# Plasmodium berghei PBANKA_1401300, 40S ribosomal protein S7, putative

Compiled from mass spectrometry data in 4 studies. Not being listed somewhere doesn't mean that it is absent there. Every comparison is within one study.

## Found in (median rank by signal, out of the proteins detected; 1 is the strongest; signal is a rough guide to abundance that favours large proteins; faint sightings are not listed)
  zygotes  #230 of 1200 (1 study)
  schizonts  #360 of 1800 (1 study)
  salivary gland (Anopheles gambiae with Plasmodium berghei)  #1500 of 3000 (1 study)

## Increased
  salivary glands of adult female Anopheles gambiae mosquitoes; Plasmodium berghei infection vs uninfected: quantified only in P. berghei infected (n=3)

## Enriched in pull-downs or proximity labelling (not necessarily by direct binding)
  anti-RFP pull-downs from Plasmodium berghei ANKA schizonts; mCherry-PP1c pull-down vs wild-type control pull-down: 2.3-fold (n=5)